MIS18A (Protein Mis18-alpha), Gallus gallus

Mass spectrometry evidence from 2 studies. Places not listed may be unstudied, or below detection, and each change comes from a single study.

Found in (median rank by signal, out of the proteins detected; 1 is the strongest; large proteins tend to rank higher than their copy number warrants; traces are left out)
* DT40 cells — no. 1400 of 4100 (1 study)
* bursa of Fabricius (Gallus gallus with Reticuloendotheliosis virus) — no. 3300 of 5600 (1 study)

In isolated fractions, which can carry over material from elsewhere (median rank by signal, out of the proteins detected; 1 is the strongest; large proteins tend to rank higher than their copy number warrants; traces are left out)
* DT40 cells, chromatin — no. 1100 of 4200 (1 study)